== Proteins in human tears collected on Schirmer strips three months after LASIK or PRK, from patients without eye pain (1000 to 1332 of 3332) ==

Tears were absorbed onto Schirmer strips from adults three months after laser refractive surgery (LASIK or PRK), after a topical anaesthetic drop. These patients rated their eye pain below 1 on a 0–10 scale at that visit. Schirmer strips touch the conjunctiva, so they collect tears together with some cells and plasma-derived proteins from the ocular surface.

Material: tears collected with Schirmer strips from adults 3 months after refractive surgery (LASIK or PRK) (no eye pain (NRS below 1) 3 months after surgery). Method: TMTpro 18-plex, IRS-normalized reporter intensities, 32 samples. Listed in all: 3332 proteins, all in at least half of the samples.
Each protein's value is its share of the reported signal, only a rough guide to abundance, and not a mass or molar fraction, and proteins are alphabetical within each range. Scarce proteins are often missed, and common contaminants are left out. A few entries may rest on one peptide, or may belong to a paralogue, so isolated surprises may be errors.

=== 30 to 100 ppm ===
gene,protein name
ABCE1,ATP-binding cassette sub-family E member 1
ABCF3,ATP-binding cassette sub-family F member 3
ACO2,"Aconitate hydratase, mitochondrial"
ACP1,Low molecular weight phosphotyrosine protein phosphatase
ACP3,Prostatic acid phosphatase
ACSS2,"Acetyl-coenzyme A synthetase, cytoplasmic"
ACTR1A,Alpha-centractin
ADIRF,Adipogenesis regulatory factor
ADPRS,ADP-ribosylhydrolase ARH3
ADSL,Adenylosuccinate lyase
AHCYL2,Adenosylhomocysteinase 3
AHSA1,Activator of 90 kDa heat shock protein ATPase homolog 1
AIFM1,"Apoptosis-inducing factor 1, mitochondrial"
AK2,"Adenylate kinase 2, mitochondrial"
AKR1C1,Aldo-keto reductase family 1 member C1
AKT1,RAC-alpha serine/threonine-protein kinase
ALOX5,Polyunsaturated fatty acid 5-lipoxygenase
AMPD3,AMP deaminase 3
ANGPTL1,Angiopoietin-related protein 1
ANKFY1,Rabankyrin-5
ANP32B,Acidic leucine-rich nuclear phosphoprotein 32 family member B
AP2B1,AP-2 complex subunit beta
AP2M1,AP-2 complex subunit mu
AP3B1,AP-3 complex subunit beta-1
APCS,Serum amyloid P-component
APEX1,DNA repair nuclease/redox regulator APEX1
APMAP,Adipocyte plasma membrane-associated protein
ARFGEF1,Brefeldin A-inhibited guanine nucleotide-exchange protein 1
ARG1,Arginase-1
ARMT1,Damage-control phosphatase ARMT1
ARRB1,Beta-arrestin-1
ASMTL,Probable bifunctional dTTP/UTP pyrophosphatase/methyltransferase protein
ATP5F1C,"ATP synthase F(1) complex subunit gamma, mitochondrial"
AZU1,Azurocidin
BAIAP2,BAR/IMD domain-containing adapter protein 2
BDH2,Dehydrogenase/reductase SDR family member 6
BOLA2,BolA-like protein 2
C1QC,Complement C1q subcomponent subunit C
CA8,Carbonic anhydrase-related protein
CAB39L,Calcium-binding protein 39-like
CACYBP,Calcyclin-binding protein
CAD,Multifunctional protein CAD
CAMK1D,Calcium/calmodulin-dependent protein kinase type 1D
CASP10,Caspase-10
CASP3,Caspase-3
CBX3,Chromobox protein homolog 3
CCL28,C-C motif chemokine 28
CD44,CD44 antigen
CD46,Membrane cofactor protein
CDC42BPB,Serine/threonine-protein kinase MRCK beta
CEACAM1,Cell adhesion molecule CEACAM1
CEACAM7,Cell adhesion molecule CEACAM7
CHKB,Choline/ethanolamine kinase
CHMP2A,Charged multivesicular body protein 2a
CHMP3,Charged multivesicular body protein 3
CHMP5,Charged multivesicular body protein 5
CIAPIN1,Anamorsin
CKMT1A,"Creatine kinase U-type, mitochondrial"
CLINT1,Clathrin interactor 1
CLTB,Clathrin light chain B
CNN2,Calponin-2
COCH,Cochlin
CPD,Carboxypeptidase D
CSK,Tyrosine-protein kinase CSK
CSNK2A1,Casein kinase II subunit alpha
CUL2,Cullin-2
CYB5R1,NADH-cytochrome b5 reductase 1
CYCS,Cytochrome c
CZIB,CXXC motif containing zinc binding protein
DAG1,Dystroglycan 1
DCTN3,Dynactin subunit 3
DDI2,Protein DDI1 homolog 2
DDOST,Dolichyl-diphosphooligosaccharide--protein glycosyltransferase 48 kDa subunit
DECR1,"2,4-dienoyl-CoA reductase [(3E)-enoyl-CoA-producing], mitochondrial"
DENR,Density-regulated protein
DHX9,ATP-dependent RNA helicase A
DIAPH2,Protein diaphanous homolog 2
DKK4,Dickkopf-related protein 4
DLD,"Dihydrolipoyl dehydrogenase, mitochondrial"
DLST,"Dihydrolipoyllysine-residue succinyltransferase component of 2-oxoglutarate dehydrogenase complex, mitochondrial"
DNAJA4,DnaJ homolog subfamily A member 4
DNAJC5,DnaJ homolog subfamily C member 5
DRG2,Developmentally-regulated GTP-binding protein 2
DSG2,Desmoglein-2
DUSP3,Dual specificity protein phosphatase 3
DYNC1LI2,Cytoplasmic dynein 1 light intermediate chain 2
EFEMP1,EGF-containing fibulin-like extracellular matrix protein 1
EHD3,EH domain-containing protein 3
EIF3F,Eukaryotic translation initiation factor 3 subunit F
EIF3K,Eukaryotic translation initiation factor 3 subunit K
EIF4E,Eukaryotic translation initiation factor 4E
EIF4G2,Eukaryotic translation initiation factor 4 gamma 2
EIF4H,Eukaryotic translation initiation factor 4H
EIF6,Eukaryotic translation initiation factor 6
ELOB,Elongin-B
ENOPH1,Enolase-phosphatase E1
ETFA,"Electron transfer flavoprotein subunit alpha, mitochondrial"
F11R,Junctional adhesion molecule A
F12,Coagulation factor XII
FAM3B,Protein FAM3B
FBXO2,F-box only protein 2
FKBP1A,Peptidyl-prolyl cis-trans isomerase FKBP1A
FKBP3,Peptidyl-prolyl cis-trans isomerase FKBP3
FN3KRP,Ketosamine-3-kinase
FNTA,Protein farnesyltransferase/geranylgeranyltransferase type-1 subunit alpha
FUCA2,Plasma alpha-L-fucosidase
GAK,Cyclin-G-associated kinase
GALK1,Galactokinase
GALNT3,Polypeptide N-acetylgalactosaminyltransferase 3
GALNT6,Polypeptide N-acetylgalactosaminyltransferase 6
GALT,Galactose-1-phosphate uridylyltransferase
GATD3B,"Glutamine amidotransferase-like class 1 domain-containing protein 3B, mitochondrial"
GBA1,Lysosomal acid glucosylceramidase
GCA,Grancalcin
GCLC,Glutamate--cysteine ligase catalytic subunit
GGH,Gamma-glutamyl hydrolase
GGPS1,Geranylgeranyl pyrophosphate synthase
GIPC1,PDZ domain-containing protein GIPC1
GK,Glycerol kinase
GLTP,Glycolipid transfer protein
GMPPA,Mannose-1-phosphate guanylyltransferase regulatory subunit alpha
GNE,Bifunctional UDP-N-acetylglucosamine 2-epimerase/N-acetylmannosamine kinase
GPD2,"Glycerol-3-phosphate dehydrogenase, mitochondrial"
GPS1,COP9 signalosome complex subunit 1
GRB2,Growth factor receptor-bound protein 2
GSDMD,Gasdermin-D
GSTK1,Glutathione S-transferase kappa 1
GSTM1,Glutathione S-transferase Mu 1
H1-2,Histone H1.2
H2AZ1,Histone H2A.Z
H2BC17,Histone H2B type 1-O
H6PD,GDH/6PGL endoplasmic bifunctional protein
HAGH,"Hydroxyacylglutathione hydrolase, mitochondrial"
HDHD2,Haloacid dehalogenase-like hydrolase domain-containing protein 2
HGS,Hepatocyte growth factor-regulated tyrosine kinase substrate
HMGB2,High mobility group protein B2
HNRNPL,Heterogeneous nuclear ribonucleoprotein L
HNRNPUL2,Heterogeneous nuclear ribonucleoprotein U-like protein 2
HOMER2,Homer protein homolog 2
HP1BP3,Heterochromatin protein 1-binding protein 3
HPR,Haptoglobin-related protein
HPRT1,Hypoxanthine-guanine phosphoribosyltransferase
HSD17B10,3-hydroxyacyl-CoA dehydrogenase type-2
HSD17B12,Very-long-chain 3-oxoacyl-CoA reductase
HSD17B4,Peroxisomal multifunctional enzyme type 2
IFI16,Gamma-interferon-inducible protein 16
IFIT1,Antiviral innate immune response effector IFIT1
IGHD,Immunoglobulin heavy constant delta
IGHV1OR15-1,Immunoglobulin heavy variable 1/OR15-1 (non-functional)
IGHV2-26,Immunoglobulin heavy variable 2-26
IGHV3-72,Immunoglobulin heavy variable 3-72
IGHV3OR16-12,Immunoglobulin heavy variable 3/OR16-12 (non-functional)
IGKV1D-33,Immunoglobulin kappa variable 1D-33
IGKV2D-24,Probable non-functional immunoglobulin kappa variable 2D-24
IGKV2D-29,Immunoglobulin kappa variable 2D-29
IGKV3D-20,Immunoglobulin kappa variable 3D-20
IGLC7,Immunoglobulin lambda constant 7
IGLL1,Immunoglobulin lambda-like polypeptide 1
IGLV3-19,Immunoglobulin lambda variable 3-19
ILF2,Interleukin enhancer-binding factor 2
ILF3,Interleukin enhancer-binding factor 3
INPP1,Inositol polyphosphate 1-phosphatase
IPO9,Importin-9
ISOC1,Isochorismatase domain-containing protein 1
LGALS1,Galectin-1
LGALS7,Galectin-7
LGALS9,Galectin-9
LMO7,LIM domain only protein 7
LYPLA1,Acyl-protein thioesterase 1
LYPLAL1,Lysophospholipase-like protein 1
LZTFL1,Leucine zipper transcription factor-like protein 1
MAN1A1,"Mannosyl-oligosaccharide 1,2-alpha-mannosidase IA"
MAN2A1,Alpha-mannosidase 2
MAOA,Amine oxidase [flavin-containing] A
MAP2K1,Dual specificity mitogen-activated protein kinase kinase 1
MAT2B,Methionine adenosyltransferase 2 subunit beta
MDK,Midkine
MESD,LRP chaperone MESD
MGST1,Microsomal glutathione S-transferase 1
MINPP1,Multiple inositol polyphosphate phosphatase 1
MMP9,Matrix metalloproteinase-9
MNDA,Myeloid cell nuclear differentiation antigen
MPI,Mannose-6-phosphate isomerase
MRI1,Methylthioribose-1-phosphate isomerase
MT-CO2,Cytochrome c oxidase subunit 2
MUC7,Mucin-7
MYDGF,Myeloid-derived growth factor
MYG1,MYG1 exonuclease
MYH10,Myosin-10
MYO1C,Unconventional myosin-Ic
NACA,"Nascent polypeptide-associated complex subunit alpha, muscle-specific form"
NAP1L1,Nucleosome assembly protein 1-like 1
NAPG,Gamma-soluble NSF attachment protein
NAXD,ATP-dependent (S)-NAD(P)H-hydrate dehydratase
NBEAL2,Neurobeachin-like protein 2
NPEPL1,Probable aminopeptidase NPEPL1
NT5DC1,5'-nucleotidase domain-containing protein 1
NUDT9,"ADP-ribose pyrophosphatase, mitochondrial"
NUTF2,Nuclear transport factor 2
NXN,Nucleoredoxin
OAF,Out at first protein homolog
OAS2,2'-5'-oligoadenylate synthase 2
OPTN,Optineurin
OS9,Protein OS-9
OSTF1,Osteoclast-stimulating factor 1
PAFAH1B2,Platelet-activating factor acetylhydrolase IB subunit alpha2
PAFAH1B3,Platelet-activating factor acetylhydrolase IB subunit alpha1
PANK4,4'-phosphopantetheine phosphatase
PBDC1,Protein PBDC1
PCNA,Proliferating cell nuclear antigen
PDCD10,Programmed cell death protein 10
PDCD5,Programmed cell death protein 5
PDCD6,Programmed cell death protein 6
PFDN1,Prefoldin subunit 1
PFDN6,Prefoldin subunit 6
PGM3,Phosphoacetylglucosamine mutase
PHYHD1,Phytanoyl-CoA dioxygenase domain-containing protein 1
PI16,Peptidase inhibitor 16
PIP4K2C,Phosphatidylinositol 5-phosphate 4-kinase type-2 gamma
PNP,Purine nucleoside phosphorylase
POR,NADPH--cytochrome P450 reductase
PPIL3,Peptidyl-prolyl cis-trans isomerase-like 3
PPM1A,Protein phosphatase 1A
PPM1B,Protein phosphatase 1B
PPME1,Protein phosphatase methylesterase 1
PPP1CA,Serine/threonine-protein phosphatase PP1-alpha catalytic subunit
PPP1CB,Serine/threonine-protein phosphatase PP1-beta catalytic subunit
PPP5C,Serine/threonine-protein phosphatase 5
PPP6R3,Serine/threonine-protein phosphatase 6 regulatory subunit 3
PPT1,Palmitoyl-protein thioesterase 1
PRKAA1,5'-AMP-activated protein kinase catalytic subunit alpha-1
PRMT1,Protein arginine N-methyltransferase 1
PRMT5,Protein arginine N-methyltransferase 5
PRPS2,Ribose-phosphate pyrophosphokinase 2
PRRC1,Protein PRRC1
PRSS8,Prostasin
PRTN3,Myeloblastin
PSAT1,Phosphoserine aminotransferase
PSMB7,Proteasome subunit beta type-7
PSMD10,26S proteasome non-ATPase regulatory subunit 10
PSMD7,26S proteasome non-ATPase regulatory subunit 7
PSMD9,26S proteasome non-ATPase regulatory subunit 9
PTPN11,Tyrosine-protein phosphatase non-receptor type 11
PUDP,Pseudouridine-5'-phosphatase
PURA,Transcriptional activator protein Pur-alpha
QNG1,Queuosine 5'-phosphate N-glycosylase/hydrolase
RAB18,Ras-related protein Rab-18
RAB25,Ras-related protein Rab-25
RAB27B,Ras-related protein Rab-27B
RAB5C,Ras-related protein Rab-5C
RABGAP1,Rab GTPase-activating protein 1
RAP1B,Ras-related protein Rap-1b
RAP1GDS1,Rap1 GTPase-GDP dissociation stimulator 1
RASAL1,RasGAP-activating-like protein 1
RBP1,Retinol-binding protein 1
REEP5,Receptor expression-enhancing protein 5
RIGI,Antiviral innate immune response receptor RIG-I
RIPK1,Receptor-interacting serine/threonine-protein kinase 1
RNASEL,2-5A-dependent ribonuclease
RPL21,Large ribosomal subunit protein eL21
RPL22,Large ribosomal subunit protein eL22
RPL26,Large ribosomal subunit protein uL24
RPL28,Large ribosomal subunit protein eL28
RPL34,Large ribosomal subunit protein eL34
RPL35,Large ribosomal subunit protein uL29
RPS15,Small ribosomal subunit protein uS19
RPS15A,Small ribosomal subunit protein uS8
RPS21,Small ribosomal subunit protein eS21
RPS26,Small ribosomal subunit protein eS26
RPS6KA1,Ribosomal protein S6 kinase alpha-1
RRM2B,Ribonucleoside-diphosphate reductase subunit M2 B
RTN4,Reticulon-4
RTRAF,"RNA transcription, translation and transport factor protein"
S100P,Protein S100-P
SARG,Specifically androgen-regulated gene protein
SCGB2A2,Mammaglobin-A
SCP2,Sterol carrier protein 2
SDCBP,Syntenin-1
SERPINB8,Serpin B8
SET,Protein SET
SH3BGRL3,SH3 domain-binding glutamic acid-rich-like protein 3
SH3GLB1,Endophilin-B1
SIL1,Nucleotide exchange factor SIL1
SKIC8,Superkiller complex protein 8
SKP1,S-phase kinase-associated protein 1
SLC25A24,Mitochondrial adenyl nucleotide antiporter SLC25A24
SLC25A5,ADP/ATP translocase 2
SLC6A14,Sodium- and chloride-dependent neutral and basic amino acid transporter B(0+)
SNF8,Vacuolar-sorting protein SNF8
SOD3,Extracellular superoxide dismutase [Cu-Zn]
SPINT1,Kunitz-type protease inhibitor 1
SRI,Sorcin
STK24,Serine/threonine-protein kinase 24
STK38,Serine/threonine-protein kinase 38
STXBP2,Syntaxin-binding protein 2
STXBP3,Syntaxin-binding protein 3
SUB1,Activated RNA polymerase II transcriptional coactivator p15
SUCLG1,"Succinate--CoA ligase [ADP/GDP-forming] subunit alpha, mitochondrial"
SUCLG2,"Succinate--CoA ligase [GDP-forming] subunit beta, mitochondrial"
SULT1A1,Sulfotransferase 1A1
SULT2B1,Sulfotransferase 2B1
SUMO2,Small ubiquitin-related modifier 2
SYNCRIP,Heterogeneous nuclear ribonucleoprotein Q
TACC2,Transforming acidic coiled-coil-containing protein 2
TFG,Protein TFG
TGFBI,Transforming growth factor-beta-induced protein ig-h3
TIPRL,TIP41-like protein
TJP3,Tight junction protein ZO-3
TM9SF3,Transmembrane 9 superfamily member 3
TMEM205,Transmembrane protein 205
TMT1A,Thiol S-methyltransferase TMT1A
TNFAIP2,Tumor necrosis factor alpha-induced protein 2
TPD52,Tumor protein D52
TRIM21,E3 ubiquitin-protein ligase TRIM21
TTLL12,Tubulin--tyrosine ligase-like protein 12
TUBB,Tubulin beta chain
TXNDC17,Thioredoxin domain-containing protein 17
UBA5,Ubiquitin-like modifier-activating enzyme 5
UBE2K,Ubiquitin-conjugating enzyme E2 K
UBE2Z,Ubiquitin-conjugating enzyme E2 Z
UBLCP1,Ubiquitin-like domain-containing CTD phosphatase 1
UCHL3,Ubiquitin carboxyl-terminal hydrolase isozyme L3
UCHL5,Ubiquitin carboxyl-terminal hydrolase isozyme L5
UNC45A,Protein unc-45 homolog A
UPF1,Regulator of nonsense transcripts 1
UQCRC1,"Cytochrome b-c1 complex subunit 1, mitochondrial"
UQCRC2,"Cytochrome b-c1 complex subunit 2, mitochondrial"
USP47,Ubiquitin carboxyl-terminal hydrolase 47
VDAC3,Non-selective voltage-gated ion channel VDAC3
VPS25,Vacuolar protein-sorting-associated protein 25
VPS26A,Vacuolar protein sorting-associated protein 26A
VTA1,Vacuolar protein sorting-associated protein VTA1 homolog
WFDC2,WAP four-disulfide core domain protein 2